Felis catus ALDH16A1 Aldehyde dehydrogenase domain-containing protein

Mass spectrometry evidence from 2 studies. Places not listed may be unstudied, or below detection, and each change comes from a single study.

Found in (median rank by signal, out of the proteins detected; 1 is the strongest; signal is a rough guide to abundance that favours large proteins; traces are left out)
- connective tissue; no. 230 of 1800 (1 study)
- renal medulla; no. 970 of 2400 (1 study)
- renal cortex; no. 1000 of 2600 (1 study)